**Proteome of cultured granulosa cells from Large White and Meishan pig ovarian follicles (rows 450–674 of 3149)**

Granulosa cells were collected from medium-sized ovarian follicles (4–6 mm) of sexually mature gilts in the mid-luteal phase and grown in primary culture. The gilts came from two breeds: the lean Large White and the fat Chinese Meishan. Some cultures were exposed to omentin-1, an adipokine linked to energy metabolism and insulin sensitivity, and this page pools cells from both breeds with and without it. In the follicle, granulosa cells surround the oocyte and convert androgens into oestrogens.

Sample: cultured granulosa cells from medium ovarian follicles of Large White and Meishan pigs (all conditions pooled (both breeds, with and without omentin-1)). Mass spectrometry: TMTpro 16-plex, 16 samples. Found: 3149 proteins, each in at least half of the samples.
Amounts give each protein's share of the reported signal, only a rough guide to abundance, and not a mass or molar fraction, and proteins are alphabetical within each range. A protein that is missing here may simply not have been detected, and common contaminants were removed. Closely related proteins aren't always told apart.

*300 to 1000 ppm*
• AARS1 (Alanine--tRNA ligase) [F1S431]
• AARS2 (Alanine--tRNA ligase) [A0A287ANQ4]
• ABCD3 (ATP binding cassette subfamily D member 3) [I3LI20]
• ACADM (Medium-chain specific acyl-CoA dehydrogenase, mitochondrial) [P41367]
• ACOT9 (Acyl-CoA thioesterase 9) [A0A8W4FG64]
• ACSF2 (Medium-chain acyl-CoA ligase ACSF2, mitochondrial) [A0A287B956]
• ACSL4 (long-chain-fatty-acid--CoA ligase) [A0A287BK93]
• ACTR2 (Actin-related protein 2) [A0A5G2RE71]
• ADAR (Adenosine deaminase RNA specific) [A0A5G2QXI1]
• AGPAT3 (1-acyl-sn-glycerol-3-phosphate acyltransferase gamma isoform X1) [B8XTR1]
• AHNAK (AHNAK nucleoprotein) [A0A287A608]
• ALDH7A1 (aldehyde dehydrogenase (NAD(+))) [A0A287AWM0]
• ALDH9A1 (4-trimethylaminobutyraldehyde dehydrogenase) [Q29228]
• ANP32B (Acidic leucine-rich nuclear phosphoprotein 32 family member) [A0A480VC90]
• ARCN1 (Coatomer subunit delta) [A0A287AL76]
• ARHGAP1 (Rho GTPase activating protein 1) [A0A5G2QDJ1]
• ARHGDIA (Rho GDP-dissociation inhibitor 1) [E7EI20]
• ASPN (Asporin) [F1SUE4]
• ATIC (Bifunctional purine biosynthesis protein ATIC) [B3VMR0]
• ATP13A1 (Endoplasmic reticulum transmembrane helix translocase) [A0A5G2Q8V3]
• ATP1B3 (Sodium/potassium-transporting ATPase subunit beta) [A0A287B5A2]
• ATP5MG (ATP synthase subunit) [F1SAK7]
• ATP5PB (ATP synthase subunit b) [A0A8D0MI69]
• ATP5PF (ATP synthase peripheral stalk subunit F6, mitochondrial) [P13618]
• BHMT (Betaine--homocysteine S-methyltransferase 1) [Q95332]
• BMP1 (Metalloendopeptidase) [F1RMB2]
• BNIP1 (BCL2 interacting protein 1) [A0A4X1UAX1]
• BPHL (Biphenyl hydrolase like) [F1RWY7]
• C1QBP (Complement component 1 Q subcomponent-binding protein, mitochondrial) [A0A0D5BWD2]
• C4A (Complement C4A (Rodgers blood group)) [A0A5G2QCL1]
• CAD (CAD protein) [I3LLT2]
• CAND1 (Cullin-associated NEDD8-dissociated protein 1) [F2Z5R6]
• CAPN1 (Calpain-1 catalytic subunit) [P35750]
• CBX5 (Chromobox 5) [F2Z5T3]
• CCT5 (T-complex protein 1 subunit epsilon) [A0A8D1QR27]
• CDH11 (Cadherin 11) [F1RFU7]
• CDH2 (Cadherin-2) [F1SAM3]
• CLIC1 (Chloride intracellular channel protein) [A0A4X1VDN4]
• CLPTM1 (CLPTM1 regulator of GABA type A receptor forward trafficking) [A0A286ZY44]
• CLPX (ATP-dependent Clp protease ATP-binding subunit clpX-like, mitochondrial) [A0A287ADU8]
• CMTR1 (Cap-specific mRNA (nucleoside-2-O-)-methyltransferase 1) [F1RVS1]
• COL11A1 (Collagen type XI alpha 1 chain) [A0A5G2RKA4]
• COL6A2 (Collagen type VI alpha 2 chain) [I3LQ84]
• COPB2 (Coatomer subunit beta) [A0A286ZPT0]
• COX5B (Cytochrome c oxidase subunit 5B, mitochondrial) [Q5S3G4]
• CSNK2A1 (non-specific serine/threonine protein kinase) [A0A4X1SPI6]
• CTRB2 (Peptidase S1 domain-containing protein) [I3LJ52]
• CTSD (Cathepsin D) [A0A286ZX26]
• CYP11A1 (Cholesterol side-chain cleavage enzyme, mitochondrial) [P10612]
• CYP27A1 (Cytochrome P450 family 27 subfamily A member 1) [I3LAB7]
• DDX21 (RNA helicase) [F1SUG7]
• DNAJA1 (DnaJ homolog subfamily A member 1) [F1SE73]
• DNAJC11 (DnaJ heat shock protein family (Hsp40) member C11) [F1RIJ5]
• ECI2 (Enoyl-CoA delta isomerase 2) [F1RWZ4]
• EEF1G (Elongation factor 1-gamma) [Q29387]
• EHD1 (EH domain containing 1) [A0A5G2RHH2]
• EIF2S1 (Eukaryotic translation initiation factor 2 subunit 1) [P20460]
• EIF3B (Eukaryotic translation initiation factor 3 subunit B) [M3TYC1]
• ELOB (Elongin B) [F1SUG4]
• EML4 (EMAP like 4) [A0A8W4FBX7]
• ENPP2 (Ectonucleotide pyrophosphatase/phosphodiesterase 2) [A0A287B762]
• EPB41L2 (Erythrocyte membrane protein band 4.1 like 2) [A0A287BFZ2]
• EPHX2 (Bifunctional epoxide hydrolase 2) [Q6Q2C2]
• ERP44 (Endoplasmic reticulum protein 44) [A0A4X1VFJ3]
• ESYT1 (Extended synaptotagmin 1) [A0A5G2R0L8]
• ESYT2 (Extended synaptotagmin 2) [A0A5G2RL17]
• EZR (Ezrin) [F1SB42]
• FBL (Fibrillarin) [I3L5T3]
• FGL2 (Fibrinogen like 2) [F6Q194]
• FKBP10 (peptidylprolyl isomerase) [A0A480HEF9]
• FSTL1 (Follistatin-related protein 1) [A0A287BP22]
• FUBP3 (Far upstream element binding protein 3) [A0A5G2QHD9]
• FXR1 (RNA-binding protein FXR1) [I3LH62]
• GALNT2 (Polypeptide N-acetylgalactosaminyltransferase) [A0A287A6N0]
• GBF1 (Golgi brefeldin A resistant guanine nucleotide exchange factor 1) [F1S8S9]
• GFM1 (Elongation factor G, mitochondrial) [A0A480EKY5]
• GJA1 (Gap junction alpha-1 protein) [Q29101]
• GLRX5 (Glutaredoxin 5) [F1SAR5]
• GNAI2 (Guanine nucleotide-binding protein G(i) subunit alpha-2) [Q06AS6]
• GOLIM4 (Golgi integral membrane protein 4) [A0A287AW54]
• GREB1 (Growth regulating estrogen receptor binding 1) [I3LCU3]
• GSPT1 (Eukaryotic peptide chain release factor GTP-binding subunit) [I3LNK5]
• GSR (Glutathione reductase) [F1RX66]
• GSTK1 (Glutathione S-transferase kappa) [F1SRV4]
• GSTO1 (Glutathione S-transferase omega-1) [Q9N1F5]
• GSTZ1 (maleylacetoacetate isomerase) [A0A8D0WDQ9]
• HDLBP (Vigilin) [A0A8W4FKC7]
• HIBCH (3-hydroxyisobutyryl-CoA hydrolase) [A0A5G2QLF4]
• HNRNPH3 (Heterogeneous nuclear ribonucleoprotein H3) [A0A4X1TP11]
• HNRNPUL1 (Heteroous nuclear ribonucleoprotein U like 1) [I3LU51]
• HP1BP3 (Heterochromatin protein 1-binding protein 3) [A0A4X1VZ89]
• HPD (4-hydroxyphenylpyruvate dioxygenase) [Q02110]
• HSD3B (3 beta-hydroxysteroid dehydrogenase/Delta 5-->4-isomerase) [Q9N119]
• HSPE1 (10 kDa heat shock protein, mitochondrial) [F1SMZ6]
• HTRA1 (HtrA serine peptidase 1) [A0A5G2QK35]
• IDH3B (Isocitrate dehydrogenase) [Q1G1K7]
• IGFBP3 (Insulin-like growth factor-binding protein 3) [P16611]
• IKBIP (IKBKB interacting protein) [A0A287AQU0]
• ILK (Integrin-linked protein kinase) [A0A480Q0Y5]
• ILVBL (2-hydroxyacyl-CoA lyase 2) [F1SAN6]
• INHA (Inhibin alpha chain) [P04087]
• KARS1 (Lysine--tRNA ligase) [F1S458]
• KPNA6 (Importin subunit alpha) [A0A4X1VYA1]
• KTN1 (Kinectin 1) [F1SSN5]
• LAMA1 (Laminin subunit alpha 1) [A0A287AG36]
• LAMA5 (Laminin subunit alpha 5) [A0A8W4FFH5]
• LAMB1 (Laminin subunit beta 1) [F1SAE9]
• LAMB2 (Laminin subunit beta-2) [A0A287AWV5]
• LAP3 (Cytosol aminopeptidase) [P28839]
• LNPEP (Leucyl and cystinyl aminopeptidase) [A0A287B4N1]
• LOC100517145 (Complement C3) [F1S3H9]
• LOC100526118 (Glutathione S-transferase) [A0A287AXU5]
• LOC100622246 (Carbonyl reductase (NADPH)) [A0A287BL83]
• LOC110261685 (Chromobox 3) [A0A4X1TVI4]
• LSS (Terpene cyclase/mutase family member) [A0A481B8T0]
• MASP1 (MBL associated serine protease 1) [A0A5G2QE59]
• MCM2 (DNA replication licensing factor MCM2) [F1SPF3]
• MCM6 (DNA replication licensing factor MCM6) [M3TYJ4]
• MLH1 (DNA mismatch repair protein Mlh1) [I3LT92]
• MST1 (Hepatocyte growth factor-like protein) [F1SPS6]
• MTHFD1 (C-1-tetrahydrofolate synthase, cytoplasmic) [F1SA74]
• MTREX (Exosome RNA helicase MTR4) [F1SLL6]
• MYL9 (Myosin regulatory light polypeptide 9) [P29269]
• MYLK (Myosin light chain kinase, smooth muscle) [A0A287A9M0]
• NAP1L4 (Nucleosome assembly protein 1-like 4) [A0A481CQ30]
• NAT10 (RNA cytidine acetyltransferase) [F1SGS7]
• NAXD (ATP-dependent (S)-NAD(P)H-hydrate dehydratase) [A0A480VIL3]
• NCLN (Nicalin) [F1S8E9]
• NDUFA8 (NADH dehydrogenase [ubiquinone] 1 alpha subcomplex subunit 8) [F1SLR1]
• NDUFA9 (NADH dehydrogenase [ubiquinone] 1 alpha subcomplex subunit 9, mitochondrial) [A0A287AE88]
• NDUFB10 (NADH dehydrogenase [ubiquinone] 1 beta subcomplex subunit 10) [I3LDC3]
• NDUFB5 (NADH dehydrogenase [ubiquinone] 1 beta subcomplex subunit 5, mitochondrial) [F1SGC6]
• NFS1 (cysteine desulfurase) [B6UV57]
• NME2 (Nucleoside diphosphate kinase B) [Q2EN76]
• NPEPPS (Aminopeptidase) [A0A5G2QES1]
• NPR3 (Natriuretic peptide receptor 3) [A0A287ALM6]
• NUCB1 (Nucleobindin-1) [A0A4X1W1D7]
• NUP188 (Nucleoporin NUP188) [A0A287BPQ1]
• NUP98 (Nuclear pore complex protein Nup98-Nup96) [F1SUZ2]
• OSBPL8 (Oxysterol-binding protein) [I3LKX6]
• PAFAH1B1 (Platelet-activating factor acetylhydrolase IB subunit alpha) [Q9GL51]
• PAPSS1 (3-phosphoadenosine 5-phosphosulfate synthase 1) [M3VH94]
• PAPSS2 (3-phosphoadenosine 5-phosphosulfate synthase 2) [A0A8W4FHX2]
• PARK7 (protein deglycase) [Q0R678]
• PCBP2 (Poly(rC) binding protein 2) [A0A5G2QGE1]
• PDS5A (PDS5 cohesin associated factor A) [A0A287BMZ8]
• PDZK1 (PDZ domain containing 1) [A0A4X1SL39]
• PELP1 (Proline, glutamate and leucine rich protein 1) [A0A5G2R420]
• PFKL (ATP-dependent 6-phosphofructokinase) [A0A480K104]
• PGRMC2 (Progesterone receptor membrane component 2) [A0A8W4FA00]
• PIGK (GPI-anchor transamidase) [Q4KRV1]
• PIGS (GPI transamidase component PIG-S) [I3LLF3]
• PIGT (Phosphatidylinositol glycan anchor biosynthesis class T) [A0A5G2R301]
• PITRM1 (Pitrilysin metalloproteinase 1) [A0A287A0U2]
• PLOD1 (Procollagen-lysine,2-oxoglutarate 5-dioxygenase 1) [A0A480M584]
• POFUT1 (GDP-fucose protein O-fucosyltransferase 1) [A0A8D0USJ8]
• PPA2 (inorganic diphosphatase) [I3LFE8]
• PRDX2 (Peroxiredoxin-2) [P52552]
• PRDX4 (thioredoxin-dependent peroxiredoxin) [F1SQ01]
• PRDX6 (Peroxiredoxin-6) [Q9TSX9]
• PRKCSH (Glucosidase 2 subunit beta) [F1S596]
• PRMT1 (type I protein arginine methyltransferase) [F1RHU6]
• PSAP (Prosaposin) [I3LS26]
• PSMA4 (Proteasome subunit alpha type) [A0A4X1UWZ5]
• PSMC3 (Proteasome 26S subunit, ATPase 3) [A0A8W4FR49]
• PSMD2 (26S proteasome non-ATPase regulatory subunit 2) [A0A480JRT9]
• PSMD3 (26S proteasome non-ATPase regulatory subunit 3) [F1RXA7]
• RAB11B (Ras-related protein Rab-11B) [F2Z5J9]
• RAB2A (Ras-related protein Rab-2A) [A0A480X841]
• RALY (RALY heteroous nuclear ribonucleoprotein) [A0A286ZLQ8]
• RAN (GTP-binding nuclear protein Ran) [F1RFQ7]
• RAP2A (Ras-related protein Rap-2a) [Q06AU2]
• RBBP7 (Histone-binding protein RBBP7) [A0A5G2RBI2]
• RBM39 (RNA binding motif protein 39) [A0A287BAQ0]
• RBMX (RNA-binding motif protein, X chromosome) [A0A8D0TY40]
• RCN2 (Reticulocalbin 2) [F1SJ93]
• RCN3 (Reticulocalbin 3) [I3LMU6]
• RDH11 (NADP-retinol dehydrogenase) [F1SA24]
• RFC2 (Replication factor C subunit 2) [A0A287BRT6]
• RFC5 (Replication factor C subunit 5) [A0A287AHU3]
• RPA1 (Replication protein A subunit) [A0A5G2QMX3]
• RPL10A (Large ribosomal subunit protein uL1) [P53027]
• RPL18A (Large ribosomal subunit protein eL20) [A0A287APR1]
• RPL6 (Large ribosomal subunit protein eL6) [Q2YGT9]
• RPL7 (Large ribosomal subunit protein uL30) [A0A8W4FHN2]
• RPL9 (Large ribosomal subunit protein uL6) [I3LP78]
• RPLP2 (Large ribosomal subunit protein P2) [F1RYZ0]
• RPS11 (Small ribosomal subunit protein uS17) [F2Z4Y8]
• RPS17 (Small ribosomal subunit protein eS17) [Q6QAP7]
• RPS19 (Small ribosomal subunit protein eS19) [Q29308]
• RPS24 (40S ribosomal protein S24) [A0A4X1SJK8]
• RPS7 (40S ribosomal protein S7) [A0A287A9Y6]
• RPS8 (40S ribosomal protein S8) [F2Z5F5]
• RUVBL1 (RuvB-like helicase) [F1SPF6]
• S100A2 (S100 calcium binding protein A2) [K7GQ95]
• SACM1L (Phosphatidylinositol-3-phosphatase SAC1) [I3LJB6]
• SAR1A (Small COPII coat GTPase SAR1A) [Q52NJ3]
• SART3 (Spliceosome associated factor 3, U4/U6 recycling protein) [A0A286ZX14]
• SMARCC2 (SWI/SNF related, matrix associated, actin dependent regulator of chromatin subfamily c member 2) [I3LRY4]
• SMPD4 (Sphingomyelin phosphodiesterase 4) [F1RK95]
• SNRPD2 (Small nuclear ribonucleoprotein Sm D2) [A0A8D1FPW3]
• SNX3 (Sorting nexin-3) [A0A4X1VF05]
• SRRT (Arsenite-resistance protein 2) [I3LI05]
• SSRP1 (FACT complex subunit SSRP1) [I3LLA8]
• STAT5A (Signal transducer and activator of transcription 5A) [Q9TUZ1]
• TARDBP (TAR DNA-binding protein 43) [A0A8D0UXS6]
• TFRC (Transferrin receptor protein 1) [Q8HZV3]
• THRAP3 (Thyroid hormone receptor-associated protein 3) [A0A4X1VYM7]
• TKT (Transketolase) [A8U4R4]
• TM9SF3 (Transmembrane 9 superfamily member) [F1SBF9]
• TMED7 (Transmembrane emp24 domain-containing protein 7) [A0A286ZPD7]
• TNPO1 (Transportin 1) [A0A287ATU4]
• TNXB (Tenascin XB) [K7GRK7]
• TOMM70 (Mitochondrial import receptor subunit TOM70) [A0A480UKD4]
• TPT1 (Translationally-controlled tumor protein) [P61288]
• TRIP12 (E3 ubiquitin-protein ligase) [A0A287BDL0]
• TRRAP (Transformation/transcription domain associated protein) [A0A287AID5]
• TXN (Thioredoxin) [P82460]
• U2AF2 (Splicing factor U2AF subunit) [A0A481APG3]
• UGGT2 (UDP-glucose glycoprotein glucosyltransferase 2) [A0A5G2QCG3]
• USP5 (ubiquitinyl hydrolase 1) [A0A5G2QPU0]
• USP7 (Ubiquitin carboxyl-terminal hydrolase 7) [F1RKZ6]
• VAPB (Vesicle-associated membrane protein-associated protein B) [A5GFS8]
• XRCC5 (X-ray repair cross complementing 5) [A0A286ZIV3]
• YWHAQ (14-3-3 protein theta) [A0A5G2QZA1]